== Arabidopsis thaliana T-complex protein 1 subunit beta (CCT2) ==

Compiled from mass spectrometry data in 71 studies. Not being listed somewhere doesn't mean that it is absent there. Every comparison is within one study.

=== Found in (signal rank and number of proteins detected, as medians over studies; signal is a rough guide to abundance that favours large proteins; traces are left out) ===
- cell suspension culture — rank 220 of 4800 (1 study)
- cultured cells — rank 210 of 3500 (3 studies, 190 to 560)
- embryo — rank 160 of 1900 (1 study)
- mature pollen — rank 280 of 3700 (1 study)
- whole plant — rank 580 of 4600 (5 studies, 310 to 1100)
- dry seed — rank 460 of 2800 (1 study)
- leaf epidermis — rank 570 of 3700 (1 study)
- leaf epidermis (Arabidopsis thaliana with Fusarium graminearum) — rank 570 of 3600 (1 study)
- seedling — rank 720 of 3800 (19 studies, middle half 480 to 850)
- leaf — rank 700 of 2600 (13 studies, middle half 620 to 1100)
- root — rank 1000 of 5700 (6 studies, 320 to 1900)
- seed — rank 560 of 1400 (3 studies, 470 to 880)
- leaf trichomes — rank 480 of 940 (1 study)
- rosette — rank 1000 of 3100 (4 studies, 440 to 1400)
- shoot — rank 1500 of 4400 (5 studies, 590 to 2200)
- seedling (Arabidopsis thaliana with Actinacidiphila cocklensis) — rank 1200 of 2400 (1 study)
- seedling (Arabidopsis thaliana with Actinacidiphila bryophytorum) — rank 1300 of 2400 (1 study)

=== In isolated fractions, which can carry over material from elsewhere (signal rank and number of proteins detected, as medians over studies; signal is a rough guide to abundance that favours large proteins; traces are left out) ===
- cell suspension culture, soluble fraction — rank 88 of 6000 (1 study)
- cotyledon, soluble fraction — rank 100 of 1800 (1 study)
- inflorescence, nuclei-enriched extract — rank 480 of 3200 (1 study)
- leaf, membranes — rank 580 of 2600 (1 study)
- seed, monosomes — rank 1000 of 6300 (1 study)
- seed, polysomes — rank 1200 of 6400 (1 study)
- cultured cells, clathrin-coated vesicles — rank 920 of 3400 (1 study)

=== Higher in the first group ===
- Arabidopsis thaliana suspension cell cultures | phosphate vs phosphate-starved | 1.5x (n=4)
- rosette leaves of hydroponically grown Arabidopsis thaliana Col-0 plants | simultaneous copper and iron deficiency vs control | 1.5x (n=4)
- leaves of hydroponically grown Arabidopsis thaliana plants carrying dexamethasone-inducible Agrobacterium ipt (DEX:IPT) | cold (5 °C, 7 days) in the dark vs 20 °C at standard light, both with dexamethasone | 1.9x
- roots of Arabidopsis thaliana seedlings | G. diazotrophicus PAL5 volatiles (21 days) vs no volatiles | 4.5x (n=3)

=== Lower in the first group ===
- leaves of hydroponically grown Arabidopsis thaliana Col-0 wild-type plants | cold (5 °C, 7 days) at low light vs 20 °C at standard light, both with dexamethasone | 3x
- leaves of hydroponically grown Arabidopsis thaliana Col-0 wild-type plants | cold (5 °C, 7 days) in the dark vs 20 °C at standard light, both with dexamethasone | 2.4x
- seeds of Arabidopsis thaliana Col-0 | 48 h vs 26 h after imbibition | 1.6x (n=3)
- 12-day-old Arabidopsis thaliana seedlings | snap33-1 mutant vs wild type | 1.6x (n=3)

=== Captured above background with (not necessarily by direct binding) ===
- streptavidin-enriched biotinylated proteins from aerial parts of estradiol-induced transgenic Arabidopsis thaliana plants | MKK2-TurboID pull-down vs TurboID alone | quantified only in MKK2-TurboID (n=3)
- anti-FLAG pull-downs from leaves of Arabidopsis thaliana Col-0 plants | FLAG-His-ZTL decoy pull-down vs FLAG-His-GFP pull-down | 4.7x (n=3)
- anti-HA immunoprecipitates from Arabidopsis thaliana seedlings | 3HA-FBW2 pull-down vs Col-0 control | quantified only in FBW2 bait (n=4)
- anti-HA immunoprecipitates from Arabidopsis thaliana seedlings | 3HA-FBW2 pull-down in ago1-27 mutant vs Col-0 control | quantified only in FBW2 in ago1-27 (n=4)
- anti-GFP pull-downs from 7-day-old Arabidopsis thaliana seedlings expressing AP-3β-GFP vs anti-GFP pull-downs from 7-day-old Arabidopsis thaliana seedlings expressing GFP | AP-3β-GFP pull-down vs GFP alone | quantified only in AP-3β-GFP (n=2)
- anti-GFP pull-downs from three-week-old Arabidopsis thaliana plants | SWP73A-YFP pull-down vs YFP-only control | 2.4x (n=6)
- anti-GFP pull-downs from three-week-old Arabidopsis thaliana plants | SWP73B-YFP pull-down vs YFP-only control | 2.6x (n=6)